## Protein content of the human NUGC gastric cancer cell line (1 to 187 of 2248)

NUGC is a human gastric carcinoma cell line, used here in its unmodified parental form in a study of the scaffold protein IQGAP1 and its role in splicing of mitochondrial complex I subunits. This page covers the whole-cell proteome of cultured cells.

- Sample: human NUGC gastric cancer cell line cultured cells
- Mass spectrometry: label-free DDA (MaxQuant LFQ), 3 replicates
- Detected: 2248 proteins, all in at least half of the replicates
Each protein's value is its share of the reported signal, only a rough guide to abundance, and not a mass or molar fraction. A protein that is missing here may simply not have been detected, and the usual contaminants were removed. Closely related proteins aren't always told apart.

| Rank | Gene name | Accession | Name | Abundance (%) |
| --- | --- | --- | --- | --- |
| 1 | ACTG1 | P63261 | Actin, cytoplasmic 2 | 2.9 |
| 2 | KRT8 | P05787 | Keratin, type II cytoskeletal 8 | 2.9 |
| 3 | GAPDH | P04406 | Glyceraldehyde-3-phosphate dehydrogenase | 2.4 |
| 4 | H4C1 | P62805 | Histone H4 | 2.3 |
| 5 | PPIA | P62937 | Peptidyl-prolyl cis-trans isomerase A | 1.6 |
| 6 | HSPD1 | P10809 | 60 kDa heat shock protein, mitochondrial | 1.5 |
| 7 | ENO1 | P06733 | Alpha-enolase | 1.4 |
| 8 | FASN | P49327 | Fatty acid synthase | 1.4 |
| 9 | HSPA8 | P11142 | Heat shock cognate 71 kDa protein | 1.2 |
| 10 | TUBB4B | P68371 | Tubulin beta-4B chain | 1.2 |
| 11 | HSP90AA1 | P07900 | Heat shock protein HSP 90-alpha | 1.2 |
| 12 | AKR1B10 | O60218 | Aldo-keto reductase family 1 member B10 | 1.1 |
| 13 | KRT18 | P05783 | Keratin, type I cytoskeletal 18 | 1.1 |
| 14 | LMNA | P02545 | Prelamin-A/C | 1 |
| 15 | ALDOA | P04075 | Fructose-bisphosphate aldolase A | 0.98 |
| 16 | ANXA2/ANXA2P2 | P07355 | Annexin A2 | 0.96 |
| 17 | H2BC13/H2BC14/H2BC15/… | Q99880 | Histone H2B type 1-L | 0.94 |
| 18 | PLEC | Q15149 | Plectin | 0.82 |
| 19 | TPI1 | P60174 | Triosephosphate isomerase | 0.79 |
| 20 | ANXA4 | P09525 | Annexin A4 | 0.77 |
| 21 | CA2 | P00918 | Carbonic anhydrase 2 | 0.72 |
| 22 | ATP5F1B | P06576 | ATP synthase F(1) complex subunit beta, mitochondrial | 0.67 |
| 23 | HSPA5 | P11021 | Endoplasmic reticulum chaperone BiP | 0.67 |
| 24 | PKM | P14618 | Pyruvate kinase PKM | 0.66 |
| 25 | AHNAK | Q09666 | Neuroblast differentiation-associated protein AHNAK | 0.65 |
| 26 | GSTP1 | P09211 | Glutathione S-transferase P | 0.62 |
| 27 | MYH9 | P35579 | Myosin-9 | 0.62 |
| 28 | PRDX1 | Q06830 | Peroxiredoxin-1 | 0.62 |
| 29 | EEF2 | P13639 | Elongation factor 2 | 0.62 |
| 30 | CLTC | Q00610 | Clathrin heavy chain 1 | 0.62 |
| 31 | PGK1 | P00558 | Phosphoglycerate kinase 1 | 0.55 |
| 32 | HSP90AB1 | P08238 | Heat shock protein HSP 90-beta | 0.49 |
| 33 | YWHAZ | P63104 | 14-3-3 protein zeta/delta | 0.46 |
| 34 | UGDH | O60701 | UDP-glucose 6-dehydrogenase | 0.45 |
| 35 | P4HB | P07237 | Protein disulfide-isomerase | 0.45 |
| 36 | VCP | P55072 | Transitional endoplasmic reticulum ATPase | 0.44 |
| 37 | ATP5F1A | P25705 | ATP synthase F(1) complex subunit alpha, mitochondrial | 0.43 |
| 38 | ACTN4 | O43707 | Alpha-actinin-4 | 0.41 |
| 39 | RPS27A/UBC | P62979 | Ubiquitin-ribosomal protein eS31 fusion protein | 0.4 |
| 40 | HNRNPA2B1 | P22626 | Heterogeneous nuclear ribonucleoproteins A2/B1 | 0.4 |
| 41 | LDHB | P07195 | L-lactate dehydrogenase B chain | 0.4 |
| 42 | MDH2 | P40926 | Malate dehydrogenase, mitochondrial | 0.39 |
| 43 | LDHA | P00338 | L-lactate dehydrogenase A chain | 0.36 |
| 44 | AKR1C3 | P42330 | Aldo-keto reductase family 1 member C3 | 0.36 |
| 45 | PDIA3 | P30101 | Protein disulfide-isomerase A3 | 0.33 |
| 46 | SPTBN1 | Q01082 | Spectrin beta chain, non-erythrocytic 1 | 0.33 |
| 47 | CFL1 | P23528 | Cofilin-1 | 0.33 |
| 48 | HSPA9 | P38646 | Stress-70 protein, mitochondrial | 0.33 |
| 49 | SPTAN1 | Q13813 | Spectrin alpha chain, non-erythrocytic 1 | 0.32 |
| 50 | GPI | P06744 | Glucose-6-phosphate isomerase | 0.32 |
| 51 | TKT | P29401 | Transketolase | 0.32 |
| 52 | HNRNPK | P61978 | Heterogeneous nuclear ribonucleoprotein K | 0.32 |
| 53 | ATP1A1 | P05023 | Sodium/potassium-transporting ATPase subunit alpha-1 | 0.31 |
| 54 | LRPPRC | P42704 | Leucine-rich PPR motif-containing protein, mitochondrial | 0.31 |
| 55 | HSPA1B/HSPA1A | P0DMV9 | Heat shock 70 kDa protein 1B | 0.3 |
| 56 | NCL | P19338 | Nucleolin | 0.3 |
| 57 | RPL4 | P36578 | Large ribosomal subunit protein uL4 | 0.3 |
| 58 | PRKDC | P78527 | DNA-dependent protein kinase catalytic subunit | 0.29 |
| 59 | ACTC1/ACTG2/ACTA1/… | P68032 | Actin, alpha cardiac muscle 1 | 0.29 |
| 60 | HSP90B1 | P14625 | Endoplasmin | 0.27 |
| 61 | TPM3 | P06753 | Tropomyosin alpha-3 chain | 0.27 |
| 62 | PYGB | P11216 | Glycogen phosphorylase, brain form | 0.27 |
| 63 | LGALS4 | P56470 | Galectin-4 | 0.27 |
| 64 | YWHAE | P62258 | 14-3-3 protein epsilon | 0.27 |
| 65 | MVP | Q14764 | Major vault protein | 0.27 |
| 66 | EPPK1 | P58107 | Epiplakin | 0.26 |
| 67 | NME2/NME2P1 | P22392 | Nucleoside diphosphate kinase B | 0.26 |
| 68 | H1-4 | P10412 | Histone H1.4 | 0.25 |
| 69 | PGD | P52209 | 6-phosphogluconate dehydrogenase, decarboxylating | 0.25 |
| 70 | VDAC1 | P21796 | Non-selective voltage-gated ion channel VDAC1 | 0.24 |
| 71 | HNRNPU | Q00839 | Heterogeneous nuclear ribonucleoprotein U | 0.24 |
| 72 | G6PD | P11413 | Glucose-6-phosphate 1-dehydrogenase | 0.23 |
| 73 | NPM1 | P06748 | Nucleophosmin | 0.23 |
| 74 | PPIB | P23284 | Peptidyl-prolyl cis-trans isomerase B | 0.23 |
| 75 | PFN1 | P07737 | Profilin-1 | 0.23 |
| 76 | PTBP1 | P26599 | Polypyrimidine tract-binding protein 1 | 0.23 |
| 77 | PA2G4 | Q9UQ80 | Proliferation-associated protein 2G4 | 0.22 |
| 78 | GSR | P00390 | Glutathione reductase, mitochondrial | 0.21 |
| 79 | HSPE1 | P61604 | 10 kDa heat shock protein, mitochondrial | 0.21 |
| 80 | HMGB1 | P09429 | High mobility group protein B1 | 0.21 |
| 81 | CLIC1 | O00299 | Chloride intracellular channel protein 1 | 0.21 |
| 82 | CCT2 | P78371 | T-complex protein 1 subunit beta | 0.21 |
| 83 | RPN1 | P04843 | Dolichyl-diphosphooligosaccharide--protein glycosyltransferase subunit 1 | 0.21 |
| 84 | SQSTM1 | Q13501 | Sequestosome-1 | 0.21 |
| 85 | CCT4 | P50991 | T-complex protein 1 subunit delta | 0.21 |
| 86 | EIF4A1 | P60842 | Eukaryotic initiation factor 4A-I | 0.21 |
| 87 | RACK1 | P63244 | Small ribosomal subunit protein RACK1 | 0.2 |
| 88 | TUFM | P49411 | Elongation factor Tu, mitochondrial | 0.19 |
| 89 | ALDH2 | P05091 | Aldehyde dehydrogenase, mitochondrial | 0.19 |
| 90 | ANXA1 | P04083 | Annexin A1 | 0.19 |
| 91 | UGT1A6 | P19224 | UDP-glucuronosyltransferase 1A6 | 0.19 |
| 92 | HADHA | P40939 | Trifunctional enzyme subunit alpha, mitochondrial | 0.19 |
| 93 | ALDH3A1 | P30838 | Aldehyde dehydrogenase, dimeric NADP-preferring | 0.19 |
| 94 | CCT3 | P49368 | T-complex protein 1 subunit gamma | 0.18 |
| 95 | RPS3 | P23396 | Small ribosomal subunit protein uS3 | 0.18 |
| 96 | IDH1 | O75874 | Isocitrate dehydrogenase [NADP] cytoplasmic | 0.18 |
| 97 | DHX9 | Q08211 | ATP-dependent RNA helicase A | 0.18 |
| 98 | RPS3A | P61247 | Small ribosomal subunit protein eS1 | 0.17 |
| 99 | TALDO1 | P37837 | Transaldolase | 0.17 |
| 100 | CCT8 | P50990 | T-complex protein 1 subunit theta | 0.17 |
| 101 | XRCC5 | P13010 | X-ray repair cross-complementing protein 5 | 0.16 |
| 102 | VIL1 | P09327 | Villin-1 | 0.16 |
| 103 | EPRS1 | P07814 | Bifunctional glutamate/proline--tRNA ligase | 0.16 |
| 104 | CBR1 | P16152 | Carbonyl reductase [NADPH] 1 | 0.16 |
| 105 | EEF1G | P26641 | Elongation factor 1-gamma | 0.16 |
| 106 | RPSA | P08865 | Small ribosomal subunit protein uS2 | 0.16 |
| 107 | STIP1 | P31948 | Stress-induced-phosphoprotein 1 | 0.15 |
| 108 | CCT5 | P48643 | T-complex protein 1 subunit epsilon | 0.15 |
| 109 | YWHAQ | P27348 | 14-3-3 protein theta | 0.15 |
| 110 | XRCC6 | P12956 | X-ray repair cross-complementing protein 6 | 0.15 |
| 111 | PHB2 | Q99623 | Prohibitin-2 | 0.15 |
| 112 | HNRNPM | P52272 | Heterogeneous nuclear ribonucleoprotein M | 0.15 |
| 113 | MATR3 | P43243 | Matrin-3 | 0.15 |
| 114 | EZR | P15311 | Ezrin | 0.15 |
| 115 | DDX5 | P17844 | Probable ATP-dependent RNA helicase DDX5 | 0.15 |
| 116 | PCBP1 | Q15365 | Poly(rC)-binding protein 1 | 0.14 |
| 117 | PLS1 | Q14651 | Plastin-1 | 0.14 |
| 118 | TXN | P10599 | Thioredoxin | 0.14 |
| 119 | PDIA6 | Q15084 | Protein disulfide-isomerase A6 | 0.14 |
| 120 | GDI2 | P50395 | Rab GDP dissociation inhibitor beta | 0.14 |
| 121 | ACOX1 | Q15067 | Peroxisomal acyl-coenzyme A oxidase 1 | 0.14 |
| 122 | TRAP1 | Q12931 | Heat shock protein 75 kDa, mitochondrial | 0.14 |
| 123 | ARHGDIA | P52565 | Rho GDP-dissociation inhibitor 1 | 0.14 |
| 124 | PDCD6IP | Q8WUM4 | Programmed cell death 6-interacting protein | 0.14 |
| 125 | H1-5 | P16401 | Histone H1.5 | 0.14 |
| 126 | RPLP0/RPLP0P6 | P05388 | Large ribosomal subunit protein uL10 | 0.14 |
| 127 | C1QBP | Q07021 | Complement component 1 Q subcomponent-binding protein, mitochondrial | 0.14 |
| 128 | ATP2A2 | P16615 | Sarcoplasmic/endoplasmic reticulum calcium ATPase 2 | 0.13 |
| 129 | PGAM1 | P18669 | Phosphoglycerate mutase 1 | 0.13 |
| 130 | TUBB | P07437 | Tubulin beta chain | 0.13 |
| 131 | DYNC1H1 | Q14204 | Cytoplasmic dynein 1 heavy chain 1 | 0.13 |
| 132 | RPL10A | P62906 | Large ribosomal subunit protein uL1 | 0.13 |
| 133 | PPA1 | Q15181 | Inorganic pyrophosphatase | 0.13 |
| 134 | SYNCRIP | O60506 | Heterogeneous nuclear ribonucleoprotein Q | 0.13 |
| 135 | PHB1 | P35232 | Prohibitin 1 | 0.13 |
| 136 | EEF1D | P29692 | Elongation factor 1-delta | 0.13 |
| 137 | CCT6A | P40227 | T-complex protein 1 subunit zeta | 0.13 |
| 138 | KPNB1 | Q14974 | Importin subunit beta-1 | 0.13 |
| 139 | RPL5 | P46777 | Large ribosomal subunit protein uL18 | 0.13 |
| 140 | HNRNPL | P14866 | Heterogeneous nuclear ribonucleoprotein L | 0.12 |
| 141 | COPB1 | P53618 | Coatomer subunit beta | 0.12 |
| 142 | RPN2 | P04844 | Dolichyl-diphosphooligosaccharide--protein glycosyltransferase subunit 2 | 0.12 |
| 143 | TMSB10 | P63313 | Thymosin beta-10 | 0.12 |
| 144 | COPA | P53621 | Coatomer subunit alpha | 0.12 |
| 145 | CAND1 | Q86VP6 | Cullin-associated NEDD8-dissociated protein 1 | 0.12 |
| 146 | CCT7 | Q99832 | T-complex protein 1 subunit eta | 0.12 |
| 147 | ECHS1 | P30084 | Enoyl-CoA hydratase, mitochondrial | 0.12 |
| 148 | ACLY | P53396 | ATP-citrate synthase | 0.12 |
| 149 | RPS8 | P62241 | Small ribosomal subunit protein eS8 | 0.12 |
| 150 | HMGA1 | P17096 | High mobility group protein HMG-I/HMG-Y | 0.11 |
| 151 | EIF5A/EIF5AL1/EIF5A2 | P63241 | Eukaryotic translation initiation factor 5A-1 | 0.11 |
| 152 | RPL12 | P30050 | Large ribosomal subunit protein uL11 | 0.11 |
| 153 | CS | O75390 | Citrate synthase, mitochondrial | 0.11 |
| 154 | GCN1 | Q92616 | Stalled ribosome sensor GCN1 | 0.11 |
| 155 | GANAB | Q14697 | Neutral alpha-glucosidase AB | 0.11 |
| 156 | PEBP1 | P30086 | Phosphatidylethanolamine-binding protein 1 | 0.11 |
| 157 | TCP1 | P17987 | T-complex protein 1 subunit alpha | 0.11 |
| 158 | CTNNA1 | P35221 | Catenin alpha-1 | 0.11 |
| 159 | DDX39B | Q13838 | Spliceosome RNA helicase DDX39B | 0.11 |
| 160 | UQCRC1 | P31930 | Cytochrome b-c1 complex subunit 1, mitochondrial | 0.11 |
| 161 | LRRC59 | Q96AG4 | Leucine-rich repeat-containing protein 59 | 0.11 |
| 162 | HNRNPC | P07910 | Heterogeneous nuclear ribonucleoproteins C1/C2 | 0.11 |
| 163 | RPS13 | P62277 | Small ribosomal subunit protein uS15 | 0.11 |
| 164 | PABPC1 | P11940 | Polyadenylate-binding protein 1 | 0.11 |
| 165 | TLN1 | Q9Y490 | Talin-1 | 0.11 |
| 166 | TST | Q16762 | Thiosulfate sulfurtransferase | 0.11 |
| 167 | GARS1 | P41250 | Glycine--tRNA ligase | 0.11 |
| 168 | UQCRC2 | P22695 | Cytochrome b-c1 complex subunit 2, mitochondrial | 0.1 |
| 169 | RPS7 | P62081 | Small ribosomal subunit protein eS7 | 0.1 |
| 170 | IQGAP1 | P46940 | Ras GTPase-activating-like protein IQGAP1 | 0.1 |
| 171 | CSTB | P04080 | Cystatin-B | 0.1 |
| 172 | EEF1B2 | P24534 | Elongation factor 1-beta | 0.1 |
| 173 | ILF3 | Q12906 | Interleukin enhancer-binding factor 3 | 0.1 |
| 174 | ITGB4 | P16144 | Integrin beta-4 | 0.1 |
| 175 | COPG1 | Q9Y678 | Coatomer subunit gamma-1 | 0.1 |
| 176 | YWHAB | P31946 | 14-3-3 protein beta/alpha | 0.1 |
| 177 | RPL7A | P62424 | Large ribosomal subunit protein eL8 | 0.1 |
| 178 | HYOU1 | Q9Y4L1 | Hypoxia up-regulated protein 1 | 0.1 |
| 179 | LGALS3 | P17931 | Galectin-3 | 0.1 |
| 180 | MDH1 | P40925 | Malate dehydrogenase, cytoplasmic | 0.1 |
| 181 | CALR | P27797 | Calreticulin | 0.1 |
| 182 | ACADVL | P49748 | Very long-chain specific acyl-CoA dehydrogenase, mitochondrial | 0.1 |
| 183 | RPLP2 | P05387 | Large ribosomal subunit protein P2 | 0.099 |
| 184 | RPS17 | P08708 | Small ribosomal subunit protein eS17 | 0.099 |
| 185 | SFPQ | P23246 | Splicing factor, proline- and glutamine-rich | 0.099 |
| 186 | ILF2 | Q12905 | Interleukin enhancer-binding factor 2 | 0.099 |
| 187 | TRIM28 | Q13263 | Transcription intermediary factor 1-beta | 0.098 |

Besides keratins 8 and 18 and the usual glycolytic and chaperone proteins, this line carries high levels of the aldo-keto reductases AKR1B10 and AKR1C3 and of carbonic anhydrase 2. Fatty acid synthase and the mitochondrial chaperone HSP60 also rank high.